Mus musculus Kcnh5, Voltage-gated delayed rectifier potassium channel KCNH5 [Q920E3]

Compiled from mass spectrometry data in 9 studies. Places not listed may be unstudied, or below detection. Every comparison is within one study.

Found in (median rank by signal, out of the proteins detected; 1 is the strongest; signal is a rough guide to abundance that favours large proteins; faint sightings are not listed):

  bronchoalveolar lavage fluid [#88 of 320 (1 study)]
  RAW264.7 cells [#1400 of 2800 (1 study)]
  striatum [#5500 of 7800 (1 study)]
  brain [#6400 of 9400 (3 studies, 4100 to 6900)]

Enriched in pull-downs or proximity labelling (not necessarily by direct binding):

  PSD95 turboID vs no turboID, in streptavidin pull-downs of biotinylated proteins from mouse cortical neurons: 2.7-fold (n=2)

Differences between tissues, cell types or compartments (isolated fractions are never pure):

  cerebellum vs frontal cortex, in Mus musculus: 2-fold higher (n=8)

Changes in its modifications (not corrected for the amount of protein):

  S888 phosphorylation (Q920E3): TrkC D240A;D242A knock-in vs wild type, in cortex of 4-6 week-old mice: 1.4-fold lower (n=4)